**Oryza sativa Acyl carrier protein (Os11g0521500)**

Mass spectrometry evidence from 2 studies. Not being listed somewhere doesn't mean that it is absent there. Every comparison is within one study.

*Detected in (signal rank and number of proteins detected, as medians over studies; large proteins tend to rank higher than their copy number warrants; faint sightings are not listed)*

seedling: no. 390 of 4200 (1 study)
seed: no. 2100 of 6000 (1 study)

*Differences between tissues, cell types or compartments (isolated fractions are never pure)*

seed vs leaf [Oryza sativa]: 4.8x higher (n=3)